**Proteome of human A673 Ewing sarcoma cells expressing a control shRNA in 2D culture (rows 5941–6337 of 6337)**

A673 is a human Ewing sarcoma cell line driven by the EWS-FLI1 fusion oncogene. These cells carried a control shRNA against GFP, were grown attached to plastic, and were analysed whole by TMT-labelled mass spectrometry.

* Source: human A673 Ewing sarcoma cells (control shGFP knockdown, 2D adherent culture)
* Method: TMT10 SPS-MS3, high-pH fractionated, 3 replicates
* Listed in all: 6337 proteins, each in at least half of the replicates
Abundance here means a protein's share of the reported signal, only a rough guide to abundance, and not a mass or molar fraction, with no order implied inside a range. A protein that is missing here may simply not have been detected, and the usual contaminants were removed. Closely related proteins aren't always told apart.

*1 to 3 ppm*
gene	name
ACTR3B	Actin-related protein 3B
AFTPH	Aftiphilin
AGGF1	Angiogenic factor with G patch and FHA domains 1
AGTPBP1	Cytosolic carboxypeptidase 1
ALG11	GDP-Man:Man(3)GlcNAc(2)-PP-Dol alpha-1,2-mannosyltransferase
AMD1	S-adenosylmethionine decarboxylase proenzyme
ANKRD50	Ankyrin repeat domain-containing protein 50
ANKZF1	tRNA endonuclease ANKZF1
AP3B2	AP-3 complex subunit beta-2
APBB1	Amyloid beta precursor protein binding family B member 1
APBB2	Amyloid beta precursor protein binding family B member 2
APC	Adenomatous polyposis coli protein
ARHGAP18	Rho GTPase-activating protein 18
ARHGAP31	Rho GTPase-activating protein 31
ARHGEF11	Rho guanine nucleotide exchange factor 11
ARHGEF18	Rho guanine nucleotide exchange factor 18
ARHGEF26	Rho guanine nucleotide exchange factor 26
ASAP2	Arf-GAP with SH3 domain, ANK repeat and PH domain-containing protein 2
ATF6	Cyclic AMP-dependent transcription factor ATF-6 alpha
B4GALT5	Beta-1,4-galactosyltransferase 5
BBX	HMG box transcription factor BBX
BCAM	Basal cell adhesion molecule
BCAS3	BCAS3 microtubule associated cell migration factor
BLOC1S2	Biogenesis of lysosome-related organelles complex 1 subunit 2
BNIP3	BCL2/adenovirus E1B 19 kDa protein-interacting protein 3
BRD7	Bromodomain-containing protein 7
C1GALT1	Glycoprotein-N-acetylgalactosamine 3-beta-galactosyltransferase 1
C1GALT1C1	C1GALT1-specific chaperone 1
C1orf174	UPF0688 protein C1orf174
C2orf49	Ashwin
CA8	Carbonic anhydrase-related protein
CAPN15	Calpain-15
CARD6	Caspase recruitment domain-containing protein 6
CARMIL1	F-actin-uncapping protein LRRC16A
CAVIN1	Caveolae-associated protein 1
CCDC138	Coiled-coil domain-containing protein 138
CCDC180	Coiled-coil domain-containing protein 180
CCDC97	Coiled-coil domain-containing protein 97
CDCA2	Cell division cycle-associated protein 2
CDK11A	Cyclin-dependent kinase 11A
CELSR3	Cadherin EGF LAG seven-pass G-type receptor 3
CEMIP2	Cell surface hyaluronidase CEMIP2
CEP104	Centrosomal protein of 104 kDa
CHGB	Secretogranin-1
CHKA	Choline kinase alpha
CLK2	Dual specificity protein kinase CLK2
CMPK2	UMP-CMP kinase 2, mitochondrial
CNST	Consortin
COL5A2	Collagen alpha-2(V) chain
CPNE2	Copine-2
CSNK1D	Casein kinase I isoform delta
DCAF5	DDB1- and CUL4-associated factor 5
DCBLD2	Discoidin, CUB and LCCL domain-containing protein 2
DIP2A	Disco-interacting protein 2 homolog A
DNM3	Dynamin-3
DPF3	Zinc finger protein DPF3
DPP8	Dipeptidyl peptidase 8
ENDOG	Endonuclease G, mitochondrial
EPHB3	Ephrin type-B receptor 3
ERF	ETS domain-containing transcription factor ERF
ESCO2	N-acetyltransferase ESCO2
ESRRA	Steroid hormone receptor ERR1
ETHE1	Persulfide dioxygenase ETHE1, mitochondrial
EXO1	Exonuclease 1
EXOG	Nuclease EXOG, mitochondrial
FAAP100	Fanconi anemia core complex-associated protein 100
FANCG	Fanconi anemia group G protein
FGF2	Fibroblast growth factor 2
FGFR4	Fibroblast growth factor receptor 4
FGFRL1	Fibroblast growth factor receptor-like 1
FMNL3	Formin-like protein 3
FZD8	Frizzled-8
GALNS	N-acetylgalactosamine-6-sulfatase
GALNT1	Polypeptide N-acetylgalactosaminyltransferase 1
GALNT11	Polypeptide N-acetylgalactosaminyltransferase 11
GALNT14	Polypeptide N-acetylgalactosaminyltransferase 14
GATAD1	GATA zinc finger domain-containing protein 1
GCC2	GRIP and coiled-coil domain-containing protein 2
GMEB2	Glucocorticoid modulatory element-binding protein 2
GNA12	Guanine nucleotide-binding protein subunit alpha-12
GOLGA1	Golgin subfamily A member 1
GOLGA3	Golgin subfamily A member 3
GPX1	Glutathione peroxidase 1
GPX7	Glutathione peroxidase 7
GRM8	Metabotropic glutamate receptor 8
GYG2	Glycogenin-2
H1-6	Histone H1t
H2BC13	Histone H2B type 1-L
HASPIN	Serine/threonine-protein kinase haspin
HAUS1	HAUS augmin-like complex subunit 1
HAUS7	HAUS augmin-like complex subunit 7
HMMR	Hyaluronan mediated motility receptor
HPS3	BLOC-2 complex member HPS3
IFT81	Intraflagellar transport protein 81 homolog
IMMP1L	Mitochondrial inner membrane protease subunit 1
IRAK1	Interleukin-1 receptor-associated kinase 1
IRAK4	Interleukin-1 receptor-associated kinase 4
ISCA2	Iron-sulfur cluster assembly 2 homolog, mitochondrial
ISL1	Insulin gene enhancer protein ISL-1
KIAA0930	Uncharacterized protein KIAA0930
KIF21B	Kinesin-like protein KIF21B
KRT18	Keratin, type I cytoskeletal 18
KRT8	Keratin, type II cytoskeletal 8
LAMA1	Laminin subunit alpha-1
LIN9	Protein lin-9 homolog
LRR1	Leucine-rich repeat protein 1
LRRC71	Leucine-rich repeat-containing protein 71
LY96	Lymphocyte antigen 96
LYPD1	Ly6/PLAUR domain-containing protein 1
MAGED4	Melanoma-associated antigen D4
MANEAL	Glycoprotein endo-alpha-1,2-mannosidase-like protein
MARF1	Meiosis regulator and mRNA stability factor 1
MBTPS1	Membrane-bound transcription factor site-1 protease
MCM8	DNA helicase MCM8
MECR	Enoyl-[acyl-carrier-protein] reductase, mitochondrial
MED30	Mediator of RNA polymerase II transcription subunit 30
METTL18	Histidine protein methyltransferase 1 homolog
MFSD3	Major facilitator superfamily domain-containing protein 3
MLYCD	Malonyl-CoA decarboxylase, mitochondrial
MRGBP	MRG/MORF4L-binding protein
MSRA	Mitochondrial peptide methionine sulfoxide reductase
MT1X	Metallothionein-1X
MTERF4	Transcription termination factor 4, mitochondrial
MTFR1	Mitochondrial fission regulator 1
MTM1	Myotubularin
MTMR4	Phosphatidylinositol-3,5-bisphosphate 3-phosphatase MTMR4
MUCL3	Mucin-like protein 3
NAGLU	Alpha-N-acetylglucosaminidase
NDUFB1	NADH dehydrogenase [ubiquinone] 1 beta subcomplex subunit 1
NF2	Merlin
NFKBIB	NF-kappa-B inhibitor beta
NIN	Ninein
NOMO1	BOS complex subunit NOMO1
NPAT	Protein NPAT
NPTXR	Neuronal pentraxin receptor
NR2C2AP	Nuclear receptor 2C2-associated protein
NRP2	Neuropilin-2
NUDT14	Uridine diphosphate glucose pyrophosphatase NUDT14
NUMBL	Numb-like protein
NVL	Nuclear valosin-containing protein-like
OIP5	Protein Mis18-beta
OSBPL5	Oxysterol-binding protein-related protein 5
OXSM	3-oxoacyl-[acyl-carrier-protein] synthase, mitochondrial
PANK1	Pantothenate kinase 1
PAPPA	Pappalysin-1
PARP4	Protein mono-ADP-ribosyltransferase PARP4
PAXX	Protein PAXX
PBX2	Pre-B-cell leukemia transcription factor 2
PCDH9	Protocadherin-9
PCDHA6	Protocadherin alpha-6
PCNX4	Pecanex-like protein 4
PDE4A	3',5'-cyclic-AMP phosphodiesterase 4A
PDP2	[Pyruvate dehydrogenase [acetyl-transferring]]-phosphatase 2, mitochondrial
PGAM4	Probable phosphoglycerate mutase 4
PHACTR4	Phosphatase and actin regulator 4
PHF12	PHD finger protein 12
PHF20L1	PHD finger protein 20-like protein 1
PHKA1	Phosphorylase b kinase regulatory subunit alpha, skeletal muscle isoform
PHLDB1	Pleckstrin homology-like domain family B member 1
PIK3R1	Phosphatidylinositol 3-kinase regulatory subunit alpha
PINX1	PIN2/TERF1-interacting telomerase inhibitor 1
PKD2	Polycystin-2
POLI	DNA polymerase iota
PPFIA3	Liprin-alpha-3
PPP1R21	Protein phosphatase 1 regulatory subunit 21
PPP1R3F	Protein phosphatase 1 regulatory subunit 3F
PPP2R3B	Serine/threonine-protein phosphatase 2A regulatory subunit B'' subunit beta
PRKAB2	5'-AMP-activated protein kinase subunit beta-2
PRKAR1B	cAMP-dependent protein kinase type I-beta regulatory subunit
PRRG1	Transmembrane gamma-carboxyglutamic acid protein 1
PSEN2	Presenilin-2
QSOX1	Sulfhydryl oxidase 1
RAB11FIP5	Rab11 family-interacting protein 5
RAB27A	Ras-related protein Rab-27A
RAB3IL1	Guanine nucleotide exchange factor for Rab-3A
RAD54B	DNA repair and recombination protein RAD54B
RALGAPA2	Ral GTPase-activating protein subunit alpha-2
RCCD1	RCC1 domain-containing protein 1
RECQL5	ATP-dependent DNA helicase Q5
RETREG2	Reticulophagy regulator 2
RGPD2	RANBP2-like and GRIP domain-containing protein 2
RIGI	Antiviral innate immune response receptor RIG-I
RING1	E3 ubiquitin-protein ligase RING1
RNASEH1	Ribonuclease H1
RNASET2	Ribonuclease T2
RNF113A	E3 ubiquitin-protein ligase RNF113A
RNF148	RING finger protein 148
RUFY2	RUN and FYVE domain-containing protein 2
SEC14L1	SEC14-like protein 1
SEC61A2	Protein transport protein Sec61 subunit alpha isoform 2
SELENOO	Protein adenylyltransferase SelO, mitochondrial
SEPTIN3	Neuronal-specific septin-3
SGCE	Epsilon-sarcoglycan
SGO2	Shugoshin 2
SH3BP4	SH3 domain-binding protein 4
SHPRH	E3 ubiquitin-protein ligase SHPRH
SINHCAF	SIN3-HDAC complex-associated factor
SLC19A2	Thiamine transporter 1
SLC25A28	Mitoferrin-2
SLC25A36	Solute carrier family 25 member 36
SLC27A1	Long-chain fatty acid transport protein 1
SLC38A7	Sodium-coupled neutral amino acid transporter 7
SLC6A8	Sodium- and chloride-dependent creatine transporter 1
SLF1	SMC5-SMC6 complex localization factor protein 1
SMAD1	Mothers against decapentaplegic homolog 1
SNAPC1	snRNA-activating protein complex subunit 1
SNRNP48	U11/U12 small nuclear ribonucleoprotein 48 kDa protein
SNX14	Sorting nexin-14
SP3	Transcription factor Sp3
SPG11	Spatacsin
STAB2	Stabilin-2
STMN3	Stathmin-3
SUFU	Suppressor of fused homolog
SUV39H1	Histone-lysine N-methyltransferase SUV39H1
SWAP70	Switch-associated protein 70
TAF8	Transcription initiation factor TFIID subunit 8
TBC1D16	TBC1 domain family member 16
TBC1D22B	TBC1 domain family member 22B
TBC1D7	TBC1 domain family member 7
TBC1D8B	TBC1 domain family member 8B
TCTN3	Tectonic-3
TENT2	Poly(A) RNA polymerase GLD2
TFDP1	Transcription factor Dp-1
TMCO6	Transmembrane and coiled-coil domain-containing protein 6
TMEM100	Transmembrane protein 100
TMEM39A	Transmembrane protein 39A
TMEM67	Meckelin
TMUB2	Transmembrane and ubiquitin-like domain-containing protein 2
TNFAIP6	Tumor necrosis factor-inducible gene 6 protein
TNFRSF10D	Tumor necrosis factor receptor superfamily member 10D
TPP1	Tripeptidyl-peptidase 1
TRIM4	E3 ubiquitin-protein ligase TRIM4
TRIM44	Tripartite motif-containing protein 44
TRIM66	Tripartite motif-containing protein 66
TRIM9	E3 ubiquitin-protein ligase TRIM9
TRIP4	Activating signal cointegrator 1
TSEN2	tRNA-splicing endonuclease subunit Sen2
TWSG1	Twisted gastrulation protein homolog 1
UBE2T	Ubiquitin-conjugating enzyme E2 T
UGGT2	UDP-glucose:glycoprotein glucosyltransferase 2
UIMC1	BRCA1-A complex subunit RAP80
ULK1	Serine/threonine-protein kinase ULK1
VEZF1	Vascular endothelial zinc finger 1
VPS72	Vacuolar protein sorting-associated protein 72 homolog
VWA5A	von Willebrand factor A domain-containing protein 5A
WDR35	WD repeat-containing protein 35
WEE1	Wee1-like protein kinase
WRAP73	WD repeat-containing protein WRAP73
XDH	Xanthine dehydrogenase/oxidase
XRCC3	DNA repair protein XRCC3
ZDHHC6	Palmitoyltransferase ZDHHC6
ZFAND6	AN1-type zinc finger protein 6
ZFYVE27	Protrudin
ZNF593	Zinc finger protein 593
ZNF646	Zinc finger protein 646
ZNF654	Zinc finger protein 654
ZNF687	Zinc finger protein 687
ZNF800	Zinc finger protein 800
ZSCAN16	Zinc finger and SCAN domain-containing protein 16
ZSCAN30	Zinc finger and SCAN domain-containing protein 30

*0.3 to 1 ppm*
gene	protein
ABCA9	ATP-binding cassette sub-family A member 9
AMBRA1	Activating molecule in BECN1-regulated autophagy protein 1
AP1G2	AP-1 complex subunit gamma-like 2
ARHGAP11A	Rho GTPase-activating protein 11A
ATF1	Cyclic AMP-dependent transcription factor ATF-1
ATP2A3	Sarcoplasmic/endoplasmic reticulum calcium ATPase 3
BEND3	BEN domain-containing protein 3
C1orf226	Uncharacterized protein C1orf226
CBARP	Voltage-dependent calcium channel beta subunit-associated regulatory protein
CDH6	Cadherin-6
CENPN	Centromere protein N
CEP44	Centrosomal protein of 44 kDa
CITED2	Cbp/p300-interacting transactivator 2
CNNM2	Metal transporter CNNM2
COL21A1	Collagen alpha-1(XXI) chain
COL25A1	Collagen alpha-1(XXV) chain
COX10	Protoheme IX farnesyltransferase, mitochondrial
CSGALNACT2	Chondroitin sulfate N-acetylgalactosaminyltransferase 2
CUX2	Homeobox protein cut-like 2
DDR1	Epithelial discoidin domain-containing receptor 1
DDX4	Probable ATP-dependent RNA helicase DDX4
DHDDS	Dehydrodolichyl diphosphate synthase complex subunit DHDDS
DIRAS2	GTP-binding protein Di-Ras2
DLG3	Disks large homolog 3
DMPK	Myotonin-protein kinase
EHD3	EH domain-containing protein 3
ENGASE	Cytosolic endo-beta-N-acetylglucosaminidase
EPHB2	Ephrin type-B receptor 2
ERICH3	Glutamate-rich protein 3
FAT2	Protocadherin Fat 2
FRAS1	Extracellular matrix organizing protein FRAS1
FYN	Tyrosine-protein kinase Fyn
FZD7	Frizzled-7
GNPTAB	N-acetylglucosamine-1-phosphotransferase subunits alpha/beta
GRK5	G protein-coupled receptor kinase 5
HAUS8	HAUS augmin-like complex subunit 8
HOXB4	Homeobox protein Hox-B4
HPS6	BLOC-2 complex member HPS6
ILRUN	Protein ILRUN
ITGA2	Integrin alpha-2
ITPRIPL1	Inositol 1,4,5-trisphosphate receptor-interacting protein-like 1
JAG1	Protein jagged-1
KAT6A	Histone acetyltransferase KAT6A
KCNQ5	Potassium voltage-gated channel subfamily KQT member 5
KCT2	Keratinocyte-associated transmembrane protein 2
KCTD9	BTB/POZ domain-containing protein KCTD9
KIAA1671	Uncharacterized protein KIAA1671
KIF18B	Kinesin-like protein KIF18B
LRP5	Low-density lipoprotein receptor-related protein 5
MAPKAPK3	MAP kinase-activated protein kinase 3
MBOAT2	Membrane-bound glycerophospholipid O-acyltransferase 2
MEGF8	Multiple epidermal growth factor-like domains protein 8
MEX3D	RNA-binding protein MEX3D
MFSD8	Major facilitator superfamily domain-containing protein 8
MICAL1	[F-actin]-monooxygenase MICAL1
MUC19	Mucin-19
MYO9A	Unconventional myosin-IXa
NAT1	Arylamine N-acetyltransferase 1
NCK2	Cytoplasmic protein NCK2
NDOR1	NADPH-dependent diflavin oxidoreductase 1
NDRG2	Protein NDRG2
NEB	Nebulin
NEK4	Serine/threonine-protein kinase Nek4
NEXN	Nexilin
NOTCH3	Neurogenic locus notch homolog protein 3
NR3C1	Glucocorticoid receptor
NRSN2	Neurensin-2
NUB1	NEDD8 ultimate buster 1
PCDHGA11	Protocadherin gamma-A11
PCDHGB7	Protocadherin gamma-B7
PCLO	Protein piccolo
PHC3	Polyhomeotic-like protein 3
PPP2R5B	Serine/threonine-protein phosphatase 2A 56 kDa regulatory subunit beta isoform
PRRC2B	Protein PRRC2B
RABIF	Guanine nucleotide exchange factor MSS4
RNASEL	2-5A-dependent ribonuclease
RPS6KA4	Ribosomal protein S6 kinase alpha-4
RREB1	Ras-responsive element-binding protein 1
RTTN	Rotatin
RYBP	RING1 and YY1-binding protein
S100A13	Protein S100-A13
SAT2	Thialysine N-epsilon-acetyltransferase
SIRT5	NAD-dependent protein deacylase sirtuin-5, mitochondrial
SPATA31H1	Spermatogenesis-associated protein 31H1
STAU2	Double-stranded RNA-binding protein Staufen homolog 2
STRIP2	Striatin-interacting protein 2
SUCLG2	Succinate--CoA ligase [GDP-forming] subunit beta, mitochondrial
TANC2	Protein TANC2
TBC1D9	TBC1 domain family member 9
TBCK	TBC domain-containing protein kinase-like protein
TMEM50B	Transmembrane protein 50B
TNC	Tenascin
TRMT2B	tRNA (uracil-5-)-methyltransferase homolog B
TSPAN31	Tetraspanin-31
TSPYL1	Testis-specific Y-encoded-like protein 1
UBL7	Ubiquitin-like protein 7
UBN1	Ubinuclein-1
UNC119	Protein unc-119 homolog A
UNK	RING finger protein unkempt homolog
WASHC2A	WASH complex subunit 2A
ZKSCAN5	Zinc finger protein with KRAB and SCAN domains 5
ZNF219	Zinc finger protein 219
ZNF281	Zinc finger protein 281
ZNF462	Zinc finger protein 462
ZNF493	Zinc finger protein 493
ZNF512B	Zinc finger protein 512B
ZNF560	Zinc finger protein 560
ZNF609	Zinc finger protein 609
ZNF674	Zinc finger protein 674
ZNF681	Zinc finger protein 681
ZNF808	Zinc finger protein 808
ZNF891	Zinc finger protein 891
ZNFX1	NFX1-type zinc finger-containing protein 1

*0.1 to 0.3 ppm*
gene	description
ADSS1	Adenylosuccinate synthetase isozyme 1
AKR1C1	Aldo-keto reductase family 1 member C1
BRWD3	Bromodomain and WD repeat-containing protein 3
FAM193B	Protein FAM193B
FGFR2	Fibroblast growth factor receptor 2
GARNL3	GTPase-activating Rap/Ran-GAP domain-like protein 3
GIT2	ARF GTPase-activating protein GIT2
GORASP1	Golgi reassembly-stacking protein 1
IFT140	Intraflagellar transport protein 140 homolog
ITGA1	Integrin alpha-1
KLHL29	Kelch-like protein 29
MT1G	Metallothionein-1G
PCDHB6	Protocadherin beta-6
PDK4	[Pyruvate dehydrogenase (acetyl-transferring)] kinase isozyme 4, mitochondrial
SATB1	DNA-binding protein SATB1
SLIT2	Slit homolog 2 protein
SPIN2A	Spindlin-2A
TAB2	TGF-beta-activated kinase 1 and MAP3K7-binding protein 2
TAGLN3	Transgelin-3
TRIM23	E3 ubiquitin-protein ligase TRIM23
ZNF316	Zinc finger protein 316

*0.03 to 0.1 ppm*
gene	protein
ANKRD30B	Ankyrin repeat domain-containing protein 30B
CSF1R	Macrophage colony-stimulating factor 1 receptor
TMEM229A	Transmembrane protein 229A